== Haloferax volcanii iucC siderophore biosynthesis protein IucC [HVO_B0041] ==

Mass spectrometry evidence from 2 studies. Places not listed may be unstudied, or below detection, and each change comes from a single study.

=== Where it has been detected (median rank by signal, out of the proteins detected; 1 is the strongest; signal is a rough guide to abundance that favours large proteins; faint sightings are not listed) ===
- cultured cells — rank 380 of 2200 (1 study)

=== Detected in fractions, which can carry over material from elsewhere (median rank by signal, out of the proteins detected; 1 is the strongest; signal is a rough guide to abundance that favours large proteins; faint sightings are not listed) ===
- cultured cells, soluble fraction — rank 200 of 2200 (1 study)
- cultured cells, membranes — rank 450 of 2200 (1 study)

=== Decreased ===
- soluble fraction of Haloferax volcanii H119 cells grown in minimal medium | low iron vs normal iron | 14-fold (n=2)